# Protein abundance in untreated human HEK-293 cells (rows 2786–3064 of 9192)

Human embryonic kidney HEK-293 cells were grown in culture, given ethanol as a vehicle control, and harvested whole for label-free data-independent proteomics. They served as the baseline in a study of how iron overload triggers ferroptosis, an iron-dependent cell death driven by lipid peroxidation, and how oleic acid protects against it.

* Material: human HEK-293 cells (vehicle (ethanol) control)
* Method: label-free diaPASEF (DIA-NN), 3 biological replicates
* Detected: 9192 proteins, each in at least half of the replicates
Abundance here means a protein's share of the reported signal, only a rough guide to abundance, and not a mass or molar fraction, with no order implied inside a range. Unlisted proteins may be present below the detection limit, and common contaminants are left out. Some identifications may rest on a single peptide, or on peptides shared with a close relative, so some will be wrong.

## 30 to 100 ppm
Gene name	Accession	Protein name
AAAS	Q9NRG9	Aladin
ACBD5	Q5T8D3	Acyl-CoA-binding domain-containing protein 5
ACOT1	Q86TX2	Acyl-coenzyme A thioesterase 1
ACSL1	P33121	Long-chain-fatty-acid--CoA ligase 1
ADA	P00813	Adenosine deaminase
ADPRS	Q9NX46	ADP-ribosylhydrolase ARH3
AGFG1	P52594	Arf-GAP domain and FG repeat-containing protein 1
ALDH1A2	O94788	Retinal dehydrogenase 2
ALG2	Q9H553	Alpha-1,3/1,6-mannosyltransferase ALG2
ANAPC1	Q9H1A4	Anaphase-promoting complex subunit 1
ANAPC2	Q9UJX6	Anaphase-promoting complex subunit 2
ANKZF1	Q9H8Y5	tRNA endonuclease ANKZF1
ARHGAP1	Q07960	Rho GTPase-activating protein 1
ARID1B	Q8NFD5	AT-rich interactive domain-containing protein 1B
ARPC5	O15511	Actin-related protein 2/3 complex subunit 5
ARPP19	P56211	cAMP-regulated phosphoprotein 19
ASCC2	Q9H1I8	Activating signal cointegrator 1 complex subunit 2
ASDURF	L0R819	ASNSD1 upstream open reading frame protein
ATG7	O95352	Ubiquitin-like modifier-activating enzyme ATG7
ATP6AP1	Q15904	V-type proton ATPase subunit S1
ATP6V0A1	Q93050	V-type proton ATPase 116 kDa subunit a 1
ATPAF1	Q5TC12	ATP synthase mitochondrial F1 complex assembly factor 1
BCKDHB	P21953	2-oxoisovalerate dehydrogenase subunit beta, mitochondrial
BCKDK	O14874	Branched-chain alpha-ketoacid dehydrogenase kinase
BCS1L	Q9Y276	Mitochondrial chaperone BCS1
BNIP1	Q12981	Vesicle transport protein SEC20
BPHL	Q86WA6	Serine hydrolase BPHL
BPNT2	Q9NX62	Golgi-resident adenosine 3',5'-bisphosphate 3'-phosphatase
CACHD1	Q5VU97	VWFA and cache domain-containing protein 1
CAMLG	P49069	Guided entry of tail-anchored proteins factor CAMLG
CANT1	Q8WVQ1	Soluble calcium-activated nucleotidase 1
CARS2	Q9HA77	Probable cysteine--tRNA ligase, mitochondrial
CCDC59	Q9P031	Thyroid transcription factor 1-associated protein 26
CCT6B	Q92526	T-complex protein 1 subunit zeta-2
CCZ1B/CCZ1	P86790	Vacuolar fusion protein CCZ1 homolog B
CD2BP2	O95400	CD2 antigen cytoplasmic tail-binding protein 2
CDC26	Q8NHZ8	Anaphase-promoting complex subunit CDC26
CDC42EP1	Q00587	Cdc42 effector protein 1
CDKAL1	Q5VV42	Threonylcarbamoyladenosine tRNA methylthiotransferase
CENPM	Q9NSP4	Centromere protein M
CEP170	Q5SW79	Centrosomal protein of 170 kDa
CERS6	Q6ZMG9	Ceramide synthase 6
CETN2	P41208	Centrin-2
CFAP298	P57076	Cilia- and flagella-associated protein 298
CHD1L	Q86WJ1	Chromodomain-helicase-DNA-binding protein 1-like
CHURC1	Q8WUH1	Protein Churchill
CKM	P06732	Creatine kinase M-type
CLTCL1	P53675	Clathrin heavy chain 2
CNOT2	Q9NZN8	CCR4-NOT transcription complex subunit 2
CNOT9	Q92600	CCR4-NOT transcription complex subunit 9
COASY	Q13057	Bifunctional coenzyme A synthase
COMMD10	Q9Y6G5	COMM domain-containing protein 10
COPRS	Q9NQ92	Coordinator of PRMT5 and differentiation stimulator
COPS7A	Q9UBW8	COP9 signalosome complex subunit 7a
CORO1B	Q9BR76	Coronin-1B
CRAT	P43155	Carnitine O-acetyltransferase
CRK	P46108	Adapter molecule crk
CTNNA2	P26232	Catenin alpha-2
CWF19L1	Q69YN2	CWF19-like protein 1
CXADR	P78310	Coxsackievirus and adenovirus receptor
CYFIP2	Q96F07	Cytoplasmic FMR1-interacting protein 2
DCK	P27707	Deoxycytidine kinase
DDRGK1	Q96HY6	DDRGK domain-containing protein 1
DDX27	Q96GQ7	Probable ATP-dependent RNA helicase DDX27
DHCR24	Q15392	Delta(24)-sterol reductase
DIAPH3	Q9NSV4	Protein diaphanous homolog 3
DLG1	Q12959	Disks large homolog 1
DMAC1	Q96GE9	Distal membrane-arm assembly complex protein 1
DMAP1	Q9NPF5	DNA methyltransferase 1-associated protein 1
DNAJC10	Q8IXB1	DnaJ homolog subfamily C member 10
DNAJC12	Q9UKB3	DnaJ homolog subfamily C member 12
DNAJC21	Q5F1R6	DnaJ homolog subfamily C member 21
DPH5	Q9H2P9	Diphthine methyl ester synthase
DPP3	Q9NY33	Dipeptidyl peptidase 3
DPP9	Q86TI2	Dipeptidyl peptidase 9
DUS2	Q9NX74	tRNA-dihydrouridine(20) synthase [NAD(P)+]-like
DUSP22	Q9NRW4	Dual specificity protein phosphatase 22
ECHDC1	Q9NTX5	Ethylmalonyl-CoA decarboxylase
EDC3	Q96F86	Enhancer of mRNA-decapping protein 3
EEA1	Q15075	Early endosome antigen 1
EED	O75530	Polycomb protein EED
EPHA2	P29317	Ephrin type-A receptor 2
EPN1	Q9Y6I3	Epsin-1
ERBIN	Q96RT1	Erbin
ERGIC1	Q969X5	Endoplasmic reticulum-Golgi intermediate compartment protein 1
ERLIN1	O75477	Erlin-1
EXOC2	Q96KP1	Exocyst complex component 2
FAHD1	Q6P587	Oxaloacetate tautomerase FAHD1, mitochondrial
FAM114A2	Q9NRY5	Protein FAM114A2
FDX1	P10109	Adrenodoxin, mitochondrial
FER	P16591	Tyrosine-protein kinase Fer
FKBP9	O95302	Peptidyl-prolyl cis-trans isomerase FKBP9
FN3KRP	Q9HA64	Ketosamine-3-kinase
FNTA	P49354	Protein farnesyltransferase/geranylgeranyltransferase type-1 subunit alpha
FOXK2	Q01167	Forkhead box protein K2
FOXO3B	A0A2Z4LIS9	Forkhead box protein O3B
GABPA	Q06546	GA-binding protein alpha chain
GALM	Q96C23	Galactose mutarotase
GATAD2B	Q8WXI9	Transcriptional repressor p66-beta
GCDH	Q92947	Glutaryl-CoA dehydrogenase, mitochondrial
GDPD1	Q8N9F7	Lysophospholipase D GDPD1
GEMIN2	O14893	Gem-associated protein 2
GEMIN6	Q8WXD5	Gem-associated protein 6
GIT1	Q9Y2X7	ARF GTPase-activating protein GIT1
GK	P32189	Glycerol kinase
GLYR1	Q49A26	Cytokine-like nuclear factor N-PAC
GNE	Q9Y223	Bifunctional UDP-N-acetylglucosamine 2-epimerase/N-acetylmannosamine kinase
GOLIM4	O00461	Golgi integral membrane protein 4
GRK2	P25098	Beta-adrenergic receptor kinase 1
HEATR6	Q6AI08	HEAT repeat-containing protein 6
HIP1	O00291	Huntingtin-interacting protein 1
HIRIP3	Q9BW71	HIRA-interacting protein 3
HSD17B11	Q8NBQ5	Estradiol 17-beta-dehydrogenase 11
HSD17B8	Q92506	(3R)-3-hydroxyacyl-CoA dehydrogenase
HSDL1	Q3SXM5	Inactive hydroxysteroid dehydrogenase-like protein 1
IGBP1	P78318	Immunoglobulin-binding protein 1
IMPDH1	P20839	Inosine-5'-monophosphate dehydrogenase 1
INTS3	Q68E01	Integrator complex subunit 3
IVD	P26440	Isovaleryl-CoA dehydrogenase, mitochondrial
KDELR1	P24390	ER lumen protein-retaining receptor 1
KDM3B	Q7LBC6	Lysine-specific demethylase 3B
KIAA1191	Q96A73	Putative monooxygenase p33MONOX
KYAT3	Q6YP21	Kynurenine--oxoglutarate transaminase 3
LARP4	Q71RC2	La-related protein 4
LARP4B	Q92615	La-related protein 4B
LDHAL6B	Q9BYZ2	L-lactate dehydrogenase A-like 6B
LGALS3	P17931	Galectin-3
LPP	Q93052	Lipoma-preferred partner
LRRK1	Q38SD2	Leucine-rich repeat serine/threonine-protein kinase 1
MAP3K20	Q9NYL2	Mitogen-activated protein kinase kinase kinase 20
MAP7D1	Q3KQU3	MAP7 domain-containing protein 1
MARK2	Q7KZI7	Serine/threonine-protein kinase MARK2
MARK3	P27448	MAP/microtubule affinity-regulating kinase 3
MCRIP1	C9JLW8	Mapk-regulated corepressor-interacting protein 1
MEA1	Q16626	Male-enhanced antigen 1
MED30	Q96HR3	Mediator of RNA polymerase II transcription subunit 30
METTL16	Q86W50	RNA N(6)-adenosine-methyltransferase METTL16
MFSD10	Q14728	Major facilitator superfamily domain-containing protein 10
MKRN2	Q9H000	E3 ubiquitin-protein ligase makorin-2
MLLT10	P55197	Protein AF-10
MLLT11	Q13015	Protein AF1q
MPHOSPH10	O00566	U3 small nucleolar ribonucleoprotein protein MPP10
MPZL1	O95297	Myelin protein zero-like protein 1
MRPL16	Q9NX20	Large ribosomal subunit protein uL16m
MRPS11	P82912	Small ribosomal subunit protein uS11m
MRPS30	Q9NP92	Large ribosomal subunit protein mL65
MT-ATP8	P03928	ATP synthase F(0) complex subunit 8
MTOR	P42345	Serine/threonine-protein kinase mTOR
MTR	Q99707	Methionine synthase
MYO18A	Q92614	Unconventional myosin-XVIIIa
NAA38	Q9BRA0	N-alpha-acetyltransferase 38, NatC auxiliary subunit
NCAPD3	P42695	Condensin-2 complex subunit D3
NCOA5	Q9HCD5	Nuclear receptor coactivator 5
NDRG2	Q9UN36	Protein NDRG2
NDUFB4	O95168	NADH dehydrogenase [ubiquinone] 1 beta subcomplex subunit 4
NDUFB8	O95169	NADH dehydrogenase [ubiquinone] 1 beta subcomplex subunit 8, mitochondrial
NMD3	Q96D46	60S ribosomal export protein NMD3
NOB1	Q9ULX3	RNA-binding protein NOB1
NOL10	Q9BSC4	Nucleolar protein 10
NOL9	Q5SY16	Polynucleotide 5'-hydroxyl-kinase NOL9
NRM	Q8IXM6	Nurim
NT5C2	P49902	Cytosolic purine 5'-nucleotidase
NT5C3B	Q969T7	7-methylguanosine phosphate-specific 5'-nucleotidase
NUCB1	Q02818	Nucleobindin-1
NUDT16L1	Q9BRJ7	Tudor-interacting repair regulator protein
NUDT19	A8MXV4	Acyl-coenzyme A diphosphatase NUDT19
ORC3	Q9UBD5	Origin recognition complex subunit 3
PARD3B	Q8TEW8	Partitioning defective 3 homolog B
PCM1	Q15154	Pericentriolar material 1 protein
PDLIM4	P50479	PDZ and LIM domain protein 4
PDPR	Q8NCN5	Pyruvate dehydrogenase phosphatase regulatory subunit, mitochondrial
PEX11B	O96011	Peroxisomal membrane protein 11B
PI4K2A	Q9BTU6	Phosphatidylinositol 4-kinase type 2-alpha
PI4KA	P42356	Phosphatidylinositol 4-kinase alpha
PLOD2	O00469	Procollagen-lysine,2-oxoglutarate 5-dioxygenase 2
PMF1	Q6P1K2	Polyamine-modulated factor 1
POFUT1	Q9H488	GDP-fucose protein O-fucosyltransferase 1
POGLUT2	Q6UW63	Protein O-glucosyltransferase 2
POLE	Q07864	DNA polymerase epsilon catalytic subunit A
POLR2D	O15514	DNA-directed RNA polymerase II subunit RPB4
POLR2J	P52435	DNA-directed RNA polymerase II subunit RPB11-a
POLRMT	O00411	DNA-directed RNA polymerase, mitochondrial
PON2	Q15165	Serum paraoxonase/arylesterase 2
POP7	O75817	Ribonuclease P protein subunit p20
PPP1R12A	O14974	Protein phosphatase 1 regulatory subunit 12A
PPP2R5C	Q13362	Serine/threonine-protein phosphatase 2A 56 kDa regulatory subunit gamma isoform
PPP3R1	P63098	Calcineurin subunit B type 1
PPP4R1	Q8TF05	Serine/threonine-protein phosphatase 4 regulatory subunit 1
PPP4R2	Q9NY27	Serine/threonine-protein phosphatase 4 regulatory subunit 2
PPP6R1	Q9UPN7	Serine/threonine-protein phosphatase 6 regulatory subunit 1
PRIM1	P49642	DNA primase small subunit
PRKRA	O75569	Interferon-inducible double-stranded RNA-dependent protein kinase activator A
PSMG4	Q5JS54	Proteasome assembly chaperone 4
PTGFRN	Q9P2B2	Prostaglandin F2 receptor negative regulator
PTGR2	Q8N8N7	Prostaglandin reductase 2
PTTG1/PTTG2	O95997	Securin
PURB	Q96QR8	Transcriptional regulator protein Pur-beta
QTRT2	Q9H974	Queuine tRNA-ribosyltransferase accessory subunit 2
RAB18	Q9NP72	Ras-related protein Rab-18
RAB5B	P61020	Ras-related protein Rab-5B
RABGGTA	Q92696	Geranylgeranyl transferase type-2 subunit alpha
RAI14	Q9P0K7	Ankycorbin
RANBP6	O60518	Ran-binding protein 6
RBM15	Q96T37	RNA-binding protein 15
RBM27	Q9P2N5	RNA-binding protein 27
RBM34	P42696	RNA-binding protein 34
RDH11	Q8TC12	Retinol dehydrogenase 11
RGPD3/RGPD4	A6NKT7	RanBP2-like and GRIP domain-containing protein 3
RMND1	Q9NWS8	Required for meiotic nuclear division protein 1 homolog
RPP38	P78345	Ribonuclease P protein subunit p38
RPS6KB1	P23443	Ribosomal protein S6 kinase beta-1
RRAGC	Q9HB90	Ras-related GTP-binding protein C
RSF1	Q96T23	Remodeling and spacing factor 1
RUFY3	Q7L099	Protein RUFY3
SAMHD1	Q9Y3Z3	Deoxynucleoside triphosphate triphosphohydrolase SAMHD1
SAP30BP	Q9UHR5	SAP30-binding protein
SARS2	Q9NP81	Serine--tRNA ligase, mitochondrial
SATB2	Q9UPW6	DNA-binding protein SATB2
SDCBP	O00560	Syntenin-1
SDHAF2	Q9NX18	Succinate dehydrogenase assembly factor 2, mitochondrial
SDHAF4	Q5VUM1	Succinate dehydrogenase assembly factor 4, mitochondrial
SEC62	Q99442	Translocation protein SEC62
SFXN2	Q96NB2	Sideroflexin-2
SH3BGRL3	Q9H299	SH3 domain-binding glutamic acid-rich-like protein 3
SHROOM3	Q8TF72	Protein Shroom3
SLC35B1	P78383	Solute carrier family 35 member B1
SLC37A4	O43826	Glucose-6-phosphate exchanger SLC37A4
SLC38A1	Q9H2H9	Sodium-coupled neutral amino acid symporter 1
SLC4A1AP	Q9BWU0	Kanadaptin
SLC7A5	Q01650	Large neutral amino acids transporter small subunit 1
SLTM	Q9NWH9	SAFB-like transcription modulator
SMAP1	Q8IYB5	Stromal membrane-associated protein 1
SMARCD1	Q96GM5	SWI/SNF-related matrix-associated actin-dependent regulator of chromatin subfamily D member 1
SNAP23	O00161	Synaptosomal-associated protein 23
SNAP29	O95721	Synaptosomal-associated protein 29
SNTB1	Q13884	Beta-1-syntrophin
SNTB2	Q13425	Beta-2-syntrophin
SNX12	Q9UMY4	Sorting nexin-12
SPC24	Q8NBT2	Kinetochore protein Spc24
SPEN	Q96T58	Msx2-interacting protein
SPIN1	Q9Y657	Spindlin-1
STOM	P27105	Stomatin
STT3B	Q8TCJ2	Dolichyl-diphosphooligosaccharide--protein glycosyltransferase subunit STT3B
STX10	O60499	Syntaxin-10
STXBP5	Q5T5C0	Syntaxin-binding protein 5
SURF1	Q15526	Surfeit locus protein 1
SURF2	Q15527	Surfeit locus protein 2
SYNJ2BP	P57105	Synaptojanin-2-binding protein
SYPL1	Q16563	Synaptophysin-like protein 1
TACC3	Q9Y6A5	Transforming acidic coiled-coil-containing protein 3
TAF12	Q16514	Transcription initiation factor TFIID subunit 12
TIMM22	Q9Y584	Mitochondrial import inner membrane translocase subunit Tim22
TMED1	Q13445	Transmembrane emp24 domain-containing protein 1
TMEM11	P17152	Transmembrane protein 11, mitochondrial
TMEM165	Q9HC07	Putative divalent cation/proton antiporter TMEM165
TMT1A	Q9H8H3	Thiol S-methyltransferase TMT1A
TOMM5	Q8N4H5	Mitochondrial import receptor subunit TOM5 homolog
TRIP12	Q14669	E3 ubiquitin-protein ligase TRIP12
TSG101	Q99816	Tumor susceptibility gene 101 protein
TTC1	Q99614	Tetratricopeptide repeat protein 1
TTC9C	Q8N5M4	Tetratricopeptide repeat protein 9C
TXNDC9	O14530	Thioredoxin domain-containing protein 9
UBAP2	Q5T6F2	Ubiquitin-associated protein 2
UBQLN4	Q9NRR5	Ubiquilin-4
UFSP2	Q9NUQ7	Ufm1-specific protease 2
UPF2	Q9HAU5	Regulator of nonsense transcripts 2
USP15	Q9Y4E8	Ubiquitin carboxyl-terminal hydrolase 15
USP47	Q96K76	Ubiquitin carboxyl-terminal hydrolase 47
USP8	P40818	Ubiquitin carboxyl-terminal hydrolase 8
UTP6	Q9NYH9	U3 small nucleolar RNA-associated protein 6 homolog
VPS53	Q5VIR6	Vacuolar protein sorting-associated protein 53 homolog
XRN1	Q8IZH2	5'-3' exoribonuclease 1
YJU2	Q9BW85	Splicing factor YJU2
YTHDC2	Q9H6S0	3'-5' RNA helicase YTHDC2
ZC3H13	Q5T200	Zinc finger CCCH domain-containing protein 13
ZC3HAV1L	Q96H79	Zinc finger CCCH-type antiviral protein 1-like
ZCCHC8	Q6NZY4	Zinc finger CCHC domain-containing protein 8
ZMIZ2	Q8NF64	Zinc finger MIZ domain-containing protein 2
ZNF512	Q96ME7	Zinc finger protein 512